TCDM_06586 – Uncharacterized protein, Trypanosoma cruzi

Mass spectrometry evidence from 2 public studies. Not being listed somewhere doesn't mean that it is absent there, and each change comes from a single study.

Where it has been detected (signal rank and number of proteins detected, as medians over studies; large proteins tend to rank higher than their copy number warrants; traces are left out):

  cultured cells (Trypanosoma cruzi with Rattus norvegicus) [#1100 of 3100 (1 study)]
  cultured cells [#1700 of 3400 (2 studies, 1600 to 1800)]

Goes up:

  amastigotes vs epimastigotes — Trypanosoma cruzi Sylvio X10 amastigotes purified from infected H9-C2 cardiomyocyte cultures vs Trypanosoma cruzi Sylvio X10 epimastigotes from axenic culture — 1.5x (n=4)